== Cricetulus griseus I79_023266 Fumarylacetoacetase ==

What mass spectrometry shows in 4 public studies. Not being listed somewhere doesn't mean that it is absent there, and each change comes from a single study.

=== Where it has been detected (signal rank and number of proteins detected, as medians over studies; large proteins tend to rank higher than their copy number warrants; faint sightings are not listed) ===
• CHO-K1 cells	no. 1200 of 4400 (3 studies, 320 to 3500)
• CHO-K1GS cells	no. 2700 of 4700 (1 study)

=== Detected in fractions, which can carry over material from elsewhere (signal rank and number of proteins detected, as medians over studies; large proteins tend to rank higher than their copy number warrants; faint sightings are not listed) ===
• CHO cells, subcellular fractions pooled	no. 1100 of 4600 (1 study)